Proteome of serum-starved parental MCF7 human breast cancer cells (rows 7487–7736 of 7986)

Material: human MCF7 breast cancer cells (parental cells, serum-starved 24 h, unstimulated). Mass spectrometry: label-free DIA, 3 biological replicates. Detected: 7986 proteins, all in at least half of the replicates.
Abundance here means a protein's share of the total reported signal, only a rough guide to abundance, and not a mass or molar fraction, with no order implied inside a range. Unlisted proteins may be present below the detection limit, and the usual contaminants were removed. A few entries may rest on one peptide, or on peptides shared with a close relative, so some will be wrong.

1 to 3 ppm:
- ACP3 – Prostatic acid phosphatase [P15309]
- AGAP1 – Arf-GAP with GTPase, ANK repeat and PH domain-containing protein 1 [Q9UPQ3]
- ANK1 – Ankyrin-1 [P16157]
- BDP1 – Transcription factor TFIIIB component B'' homolog [A6H8Y1]
- BOK – Bcl-2-related ovarian killer protein [Q9UMX3]
- C3orf33 – Protein C3orf33 [Q6P1S2]
- CADPS – Calcium-dependent secretion activator 1 [Q9ULU8]
- DCAF15 – DDB1- and CUL4-associated factor 15 [Q66K64]
- DOP1A – Protein DOP1A [Q5JWR5]
- ETFRF1 – Electron transfer flavoprotein regulatory factor 1 [Q6IPR1]
- ETV6 – Transcription factor ETV6 [P41212]
- FERRY3 – Ferry endosomal RAB5 effector complex subunit 3 [Q9NQ89]
- GORAB – RAB6-interacting golgin [Q5T7V8]
- HIPK1 – Homeodomain-interacting protein kinase 1 [Q86Z02]
- ITPKB – Inositol-trisphosphate 3-kinase B [P27987]
- KLHL7 – Kelch-like protein 7 [Q8IXQ5]
- KREMEN2 – Kremen protein 2 [Q8NCW0]
- MANEA – Glycoprotein endo-alpha-1,2-mannosidase [Q5SRI9]
- MGRN1 – E3 ubiquitin-protein ligase MGRN1 [O60291]
- MTRF1 – Peptide chain release factor 1, mitochondrial [O75570]
- PKIG – cAMP-dependent protein kinase inhibitor gamma [Q9Y2B9]
- PLEKHF1 – Pleckstrin homology domain-containing family F member 1 [Q96S99]
- PLXNA2 – Plexin-A2 [O75051]
- PTPN18 – Tyrosine-protein phosphatase non-receptor type 18 [Q99952]
- RBFOX2 – RNA binding protein fox-1 homolog 2 [O43251]
- RBL1 – Retinoblastoma-like protein 1 [P28749]
- RBL2 – Retinoblastoma-like protein 2 [Q08999]
- SHQ1 – Protein SHQ1 homolog [Q6PI26]
- SMPD1 – Sphingomyelin phosphodiesterase [P17405]
- SMPD2 – Sphingomyelin phosphodiesterase 2 [O60906]
- SPTBN4 – Spectrin beta chain, non-erythrocytic 4 [Q9H254]
- SREK1IP1 – Protein SREK1IP1 [Q8N9Q2]
- STON2 – Stonin-2 [Q8WXE9]
- TATDN2 – 3'-5' RNA nuclease TATDN2 [Q93075]
- TOB2 – Protein Tob2 [Q14106]
- UBB/UBC – Polyubiquitin-B [P0CG47]
- WHR1 – Winged helix repair factor 1 [P49842]
- ZBTB9 – Zinc finger and BTB domain-containing protein 9 [Q96C00]
- ZNF414 – Zinc finger protein 414 [Q96IQ9]

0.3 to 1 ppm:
- ABCD4 – Lysosomal cobalamin transporter ABCD4 [O14678]
- ADCY6 – Adenylate cyclase type 6 [O43306]
- ADGRL1 – Adhesion G protein-coupled receptor L1 [O94910]
- AKAP12 – A-kinase anchor protein 12 [Q02952]
- ALMS1 – Centrosome-associated protein ALMS1 [Q8TCU4]
- ARHGEF19 – Rho guanine nucleotide exchange factor 19 [Q8IW93]
- ASB7 – Ankyrin repeat and SOCS box protein 7 [Q9H672]
- ATXN7L3 – Ataxin-7-like protein 3 [Q14CW9]
- B4GALNT1 – Beta-1,4 N-acetylgalactosaminyltransferase 1 [Q00973]
- BAZ2B – Bromodomain adjacent to zinc finger domain protein 2B [Q9UIF8]
- BCL6 – B-cell lymphoma 6 protein [P41182]
- BLNK – B-cell linker protein [Q8WV28]
- BRSK2 – Serine/threonine-protein kinase BRSK2 [Q8IWQ3]
- BTBD1 – BTB/POZ domain-containing protein 1 [Q9H0C5]
- C6orf136 – Uncharacterized protein C6orf136 [Q5SQH8]
- CACNA1S – Voltage-dependent L-type calcium channel subunit alpha-1S [Q13698]
- CADPS2 – Calcium-dependent secretion activator 2 [Q86UW7]
- CAMK1 – Calcium/calmodulin-dependent protein kinase type 1 [Q14012]
- CASC3 – Protein CASC3 [O15234]
- CASP9 – Caspase-9 [P55211]
- CCDC149 – Coiled-coil domain-containing protein 149 [Q6ZUS6]
- CCDC71 – Coiled-coil domain-containing protein 71 [Q8IV32]
- CCNQ – Cyclin-Q [Q8N1B3]
- CENPE – Centromere-associated protein E [Q02224]
- CENPF – Centromere protein F [P49454]
- CEP68 – Centrosomal protein of 68 kDa [Q76N32]
- CFLAR – CASP8 and FADD-like apoptosis regulator [O15519]
- CHN1 – N-chimaerin [P15882]
- CIR1 – Corepressor interacting with RBPJ 1 [Q86X95]
- CLDN1 – Claudin-1 [O95832]
- CNNM1 – Metal transporter CNNM1 [Q9NRU3]
- COL6A1 – Collagen alpha-1(VI) chain [P12109]
- CRACR2B – EF-hand calcium-binding domain-containing protein 4A [Q8N4Y2]
- CRAMP1 – Protein cramped-like [Q96RY5]
- CRLS1 – Cardiolipin synthase (CMP-forming) [Q9UJA2]
- CTF1 – Cardiotrophin-1 [Q16619]
- CUL9 – Cullin-9 [Q8IWT3]
- DDX60L – Probable ATP-dependent RNA helicase DDX60-like [Q5H9U9]
- DGCR6L – Protein DGCR6L [Q9BY27]
- DNAJC6 – Auxilin [O75061]
- DOLK – Dolichol kinase [Q9UPQ8]
- E2F2 – Transcription factor E2F2 [Q14209]
- E2F3 – Transcription factor E2F3 [O00716]
- E4F1 – Transcription factor E4F1 [Q66K89]
- ELAPOR2 – Endosome/lysosome-associated apoptosis and autophagy regulator family member 2 [A8MWY0]
- ELOVL6 – Very long chain fatty acid elongase 6 [Q9H5J4]
- EME1 – Structure-specific endonuclease subunit EME1 [Q96AY2]
- EML5 – Echinoderm microtubule-associated protein-like 5 [Q05BV3]
- EP400P1 – Putative EP400-like protein [Q6ZTU2]
- ERN1 – Serine/threonine-protein kinase/endoribonuclease IRE1 [O75460]
- ESRRA – Steroid hormone receptor ERR1 [P11474]
- FAS – Tumor necrosis factor receptor superfamily member 6 [P25445]
- FBXO44 – F-box only protein 44 [Q9H4M3]
- FBXW5 – F-box/WD repeat-containing protein 5 [Q969U6]
- FCHSD2 – F-BAR and double SH3 domains protein 2 [O94868]
- FIRRM – FIGNL1-interacting regulator of recombination and mitosis [Q9NSG2]
- FNIP1 – Folliculin-interacting protein 1 [Q8TF40]
- FRAT2/FRAT1 – GSK-3-binding protein FRAT2 [O75474]
- GLI3 – Transcriptional activator GLI3 [P10071]
- GLI4 – Zinc finger protein GLI4 [P10075]
- GPAT3 – Glycerol-3-phosphate acyltransferase 3 [Q53EU6]
- GTF2H2C – General transcription factor IIH subunit 2-like protein [Q6P1K8]
- HERC6 – Probable E3 ubiquitin-protein ligase HERC6 [Q8IVU3]
- HERPUD2 – Homocysteine-responsive endoplasmic reticulum-resident ubiquitin-like domain member 2 protein [Q9BSE4]
- HOXC6 – Homeobox protein Hox-C6 [P09630]
- HOXD1 – Homeobox protein Hox-D1 [Q9GZZ0]
- IFT172 – Intraflagellar transport protein 172 homolog [Q9UG01]
- IL24 – Interleukin-24 [Q13007]
- IPP – Actin-binding protein IPP [Q9Y573]
- ITGA10 – Integrin alpha-10 [O75578]
- ITPKA – Inositol-trisphosphate 3-kinase A [P23677]
- JOSD1 – Josephin-1 [Q15040]
- KAT14 – Cysteine-rich protein 2-binding protein [Q9H8E8]
- KCTD2 – BTB/POZ domain-containing protein KCTD2 [Q14681]
- KIAA1958 – Uncharacterized protein KIAA1958 [Q8N8K9]
- KNL1 – Outer kinetochore KNL1 complex subunit KNL1 [Q8NG31]
- LARGE1 – Xylosyl- and glucuronyltransferase LARGE1 [O95461]
- LEPROTL1 – Leptin receptor overlapping transcript-like 1 [O95214]
- LIN52 – Protein lin-52 homolog [Q52LA3]
- LMBR1 – Limb region 1 protein homolog [Q8WVP7]
- LNX1 – E3 ubiquitin-protein ligase LNX [Q8TBB1]
- LPCAT2 – Lysophosphatidylcholine acyltransferase 2 [Q7L5N7]
- LRR1 – Leucine-rich repeat protein 1 [Q96L50]
- MANBAL – Protein MANBAL [Q9NQG1]
- MAP3K1 – Mitogen-activated protein kinase kinase kinase 1 [Q13233]
- MAP3K21 – Mitogen-activated protein kinase kinase kinase 21 [Q5TCX8]
- MARCHF6 – E3 ubiquitin-protein ligase MARCHF6 [O60337]
- MARCHF7 – E3 ubiquitin-protein ligase MARCHF7 [Q9H992]
- MAST2 – Microtubule-associated serine/threonine-protein kinase 2 [Q6P0Q8]
- MAST3 – Microtubule-associated serine/threonine-protein kinase 3 [O60307]
- MEGF8 – Multiple epidermal growth factor-like domains protein 8 [Q7Z7M0]
- MEIS3P1/MEIS1/MEIS2/… – Putative homeobox protein Meis3-like 1 [A6NDR6]
- MIER3 – Mesoderm induction early response protein 3 [Q7Z3K6]
- MKS1 – Tectonic-like complex member MKS1 [Q9NXB0]
- MLLT10 – Protein AF-10 [P55197]
- MLX – Max-like protein X [Q9UH92]
- MLXIPL – Carbohydrate-responsive element-binding protein [Q9NP71]
- MROH6 – Maestro heat-like repeat-containing protein family member 6 [A6NGR9]
- MSANTD7 – Myb/SANT-like DNA-binding domain-containing protein 7 [A0A1W2PQ72]
- MTRF1L – Peptide chain release factor 1-like, mitochondrial [Q9UGC7]
- MXRA7 – Matrix-remodeling-associated protein 7 [P84157]
- NFKBIL1 – NF-kappa-B inhibitor-like protein 1 [Q9UBC1]
- NOL12 – Nucleolar protein 12 [Q9UGY1]
- NPNT – Nephronectin [Q6UXI9]
- NUDT7 – Peroxisomal coenzyme A diphosphatase NUDT7 [P0C024]
- ODF2 – Outer dense fiber protein 2 [Q5BJF6]
- OSBPL7 – Oxysterol-binding protein-related protein 7 [Q9BZF2]
- PAM – Peptidyl-glycine alpha-amidating monooxygenase [P19021]
- PANX1 – Pannexin-1 [Q96RD7]
- PCDH9 – Protocadherin-9 [Q9HC56]
- PDZRN3 – E3 ubiquitin-protein ligase PDZRN3 [Q9UPQ7]
- PEAK1 – Inactive tyrosine-protein kinase PEAK1 [Q9H792]
- PGCKA1 – PDCD10 and GCKIII kinases-associated protein 1 [Q8IY42]
- PHF19 – PHD finger protein 19 [Q5T6S3]
- PLEK2 – Pleckstrin-2 [Q9NYT0]
- PLEKHG4 – Puratrophin-1 [Q58EX7]
- PLEKHO2 – Pleckstrin homology domain-containing family O member 2 [Q8TD55]
- PMS2CL – Protein PMS2CL [Q68D20]
- POLR3GL – DNA-directed RNA polymerase III subunit RPC7-like [Q9BT43]
- PON3 – Serum paraoxonase/lactonase 3 [Q15166]
- POU2F2 – POU domain, class 2, transcription factor 2 [P09086]
- PPP1R12B – Protein phosphatase 1 regulatory subunit 12B [O60237]
- PSEN2 – Presenilin-2 [P49810]
- PTP4A3 – Protein tyrosine phosphatase type IVA 3 [O75365]
- PXK – PX domain-containing protein kinase-like protein [Q7Z7A4]
- R3HDM4 – R3H domain-containing protein 4 [Q96D70]
- RAB15 – Ras-related protein Rab-15 [P59190]
- RAB20 – Ras-related protein Rab-20 [Q9NX57]
- RAB28 – Ras-related protein Rab-28 [P51157]
- RAD51D – DNA repair protein RAD51 homolog 4 [O75771]
- RAP2A – Ras-related protein Rap-2a [P10114]
- RBM41 – RNA-binding protein 41 [Q96IZ5]
- RBP3 – Retinol-binding protein 3 [P10745]
- RETREG1 – Reticulophagy regulator 1 [Q9H6L5]
- RHBDD1 – Rhomboid-related protein 4 [Q8TEB9]
- RNF138 – E3 ubiquitin-protein ligase RNF138 [Q8WVD3]
- SALL2 – Sal-like protein 2 [Q9Y467]
- SAMD8 – Sphingomyelin synthase-related protein 1 [Q96LT4]
- SASS6 – Spindle assembly abnormal protein 6 homolog [Q6UVJ0]
- SBNO2 – Protein strawberry notch homolog 2 [Q9Y2G9]
- SECISBP2L – Selenocysteine insertion sequence-binding protein 2-like [Q93073]
- SESTD1 – SEC14 domain and spectrin repeat-containing protein 1 [Q86VW0]
- SETD5 – Histone-lysine N-methyltransferase SETD5 [Q9C0A6]
- SH2D3A – SH2 domain-containing protein 3A [Q9BRG2]
- SHFL – Shiftless antiviral inhibitor of ribosomal frameshifting protein [Q9NUL5]
- SHISA2 – Protein shisa-2 homolog [Q6UWI4]
- SLC35B3 – Adenosine 3'-phospho 5'-phosphosulfate transporter 2 [Q9H1N7]
- SLC4A10 – Sodium-driven chloride bicarbonate exchanger [Q6U841]
- SLCO1C1 – Solute carrier organic anion transporter family member 1C1 [Q9NYB5]
- SLIT2 – Slit homolog 2 protein [O94813]
- SLX4 – Structure-specific endonuclease subunit SLX4 [Q8IY92]
- SLX4IP – Protein SLX4IP [Q5VYV7]
- SMIM13 – Small integral membrane protein 13 [P0DJ93]
- SNX19 – Sorting nexin-19 [Q92543]
- SNX29 – Sorting nexin-29 [Q8TEQ0]
- SRGAP3 – SLIT-ROBO Rho GTPase-activating protein 3 [O43295]
- SSBP2 – Single-stranded DNA-binding protein 2 [P81877]
- SSBP3 – Single-stranded DNA-binding protein 3 [Q9BWW4]
- STMN2 – Stathmin-2 [Q93045]
- SYNJ2 – Synaptojanin-2 [O15056]
- TAF11 – Transcription initiation factor TFIID subunit 11 [Q15544]
- TAX1BP1 – Tax1-binding protein 1 [Q86VP1]
- TEDC2 – Tubulin epsilon and delta complex protein 2 [Q7L2K0]
- TEF – Thyrotroph embryonic factor [Q10587]
- TENT4A – Terminal nucleotidyltransferase 4A [Q5XG87]
- TEP1 – Telomerase protein component 1 [Q99973]
- TFDP3 – Transcription factor Dp family member 3 [Q5H9I0]
- THUMPD2 – U6 snRNA (guanine-N(2))-methyltransferase THUMPD2 [Q9BTF0]
- TICRR – Treslin [Q7Z2Z1]
- TM7SF3 – Transmembrane 7 superfamily member 3 [Q9NS93]
- TMEM127 – Transmembrane protein 127 [O75204]
- TMOD2 – Tropomodulin-2 [Q9NZR1]
- TNRC6A – Trinucleotide repeat-containing gene 6A protein [Q8NDV7]
- TRIM44 – Tripartite motif-containing protein 44 [Q96DX7]
- TSPAN31 – Tetraspanin-31 [Q12999]
- TTC39B – Tetratricopeptide repeat protein 39B [Q5VTQ0]
- TUG1 – Taurine up-regulated 1 protein [A0A6I8PU40]
- TXNDC11 – Thioredoxin domain-containing protein 11 [Q6PKC3]
- UBE2E2 – Ubiquitin-conjugating enzyme E2 E2 [Q96LR5]
- UBE3D – E3 ubiquitin-protein ligase E3D [Q7Z6J8]
- UBOX5 – RING finger protein 37 [O94941]
- USP12 – Ubiquitin carboxyl-terminal hydrolase 12 [O75317]
- USP42 – Ubiquitin carboxyl-terminal hydrolase 42 [Q9H9J4]
- USP51 – Ubiquitin carboxyl-terminal hydrolase 51 [Q70EK9]
- VPS13B – Intermembrane lipid transfer protein VPS13B [Q7Z7G8]
- WASF3 – Actin-binding protein WASF3 [Q9UPY6]
- WDR72 – WD repeat-containing protein 72 [Q3MJ13]
- WEE1 – Wee1-like protein kinase [P30291]
- WLS – Protein wntless homolog [Q5T9L3]
- YAF2 – YY1-associated factor 2 [Q8IY57]
- YJU2B – Probable splicing factor YJU2B [P13994]
- YY1AP1 – YY1-associated protein 1 [Q9H869]
- ZDHHC24 – Probable palmitoyltransferase ZDHHC24 [Q6UX98]
- ZDHHC6 – Palmitoyltransferase ZDHHC6 [Q9H6R6]
- ZDHHC7 – Palmitoyltransferase ZDHHC7 [Q9NXF8]
- ZFP36L1 – mRNA decay activator protein ZFP36L1 [Q07352]
- ZFPM1 – Zinc finger protein ZFPM1 [Q8IX07]
- ZFYVE27 – Protrudin [Q5T4F4]
- ZNF14 – Zinc finger protein 14 [P17017]
- ZNF157 – Zinc finger protein 157 [P51786]
- ZNF317 – Zinc finger protein 317 [Q96PQ6]
- ZNF324 – Zinc finger protein 324A [O75467]
- ZNF331 – Zinc finger protein 331 [Q9NQX6]
- ZNF460 – Zinc finger protein 460 [Q14592]
- ZNF467 – Zinc finger protein 467 [Q7Z7K2]
- ZNF692 – Zinc finger protein 692 [Q9BU19]
- ZNF761 – Zinc finger protein 761 [Q86XN6]
- ZNF791 – Zinc finger protein 791 [Q3KP31]
- ZNF799/ZNF443 – Zinc finger protein 799 [Q96GE5]
- ZRANB3 – DNA annealing helicase and endonuclease ZRANB3 [Q5FWF4]
- ZXDC – Zinc finger protein ZXDC [Q2QGD7]